## Cer 18:1;O2/21:0

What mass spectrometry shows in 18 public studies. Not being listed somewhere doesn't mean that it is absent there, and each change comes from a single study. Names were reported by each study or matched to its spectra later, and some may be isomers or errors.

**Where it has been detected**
• basal ganglia (Mus musculus): 2 studies
• cerebellum (Mus musculus): 2 studies
• cerebral cortex (Mus musculus): 2 studies
• hippocampus (Mus musculus): 2 studies
• hypothalamus (Mus musculus): 2 studies
• medulla (Mus musculus): 2 studies
• midbrain (Mus musculus): 2 studies
• olfactory bulb (Mus musculus): 2 studies
• pons (Mus musculus): 2 studies
• thalamus (Mus musculus): 2 studies
• liver (Mus musculus): 2 studies
• lung (Mus musculus): 2 studies
• blood plasma (Mus musculus): 2 studies
• 17CM98 cells (Canis lupus familiaris): 1 study
• HMPOS cells (Canis lupus familiaris): 1 study
• skeletal muscle (Danio rerio): 1 study
• blood plasma (Homo sapiens): 1 study
• adrenal gland (Mus musculus): 1 study
• brain (Mus musculus): 1 study
• brown adipose tissue (Mus musculus): 1 study
• kidney (Mus musculus): 1 study
• skeletal muscle (Mus musculus): 1 study
• small intestine (Mus musculus): 1 study
• cecum (Mus musculus): 1 study
• cecum (Mus musculus with Bacteroides thetaiotaomicron): 1 study
• lung (Mus musculus with Mycobacterium tuberculosis): 1 study
• heart ventricle (Mus musculus): 1 study
• liver tumor (Mus musculus): 1 study
• blood serum (Rattus norvegicus): 1 study
• heart (Rattus norvegicus): 1 study
• liver (Rattus norvegicus): 1 study

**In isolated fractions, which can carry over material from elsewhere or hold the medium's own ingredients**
• heart, mitochondria (Mus musculus): 1 study
• skeletal muscle, mitochondria (Mus musculus): 1 study
• kidney cortex, mitochondria (Rattus norvegicus): 1 study

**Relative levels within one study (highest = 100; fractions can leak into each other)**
• Mus musculus: hypothalamus 100, thalamus 80, midbrain 72, basal ganglia 65, down to cerebellum 18

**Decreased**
• chronic 10% CCl4 vs olive oil control — liver of adult male mice — 1.7x (n=6)
• SART1 knockout liver tumors vs wild type liver, at 18 months — liver tumors of male Alb-Cre mice aged 18 months vs livers of male Alb-Cre mice aged 18 months — 5.1x (n=3)

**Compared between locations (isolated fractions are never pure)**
• cerebellum vs cerebral cortex — brain regions of 92-week-old wild-type C57BL/6N mice — 3x lower (n=16)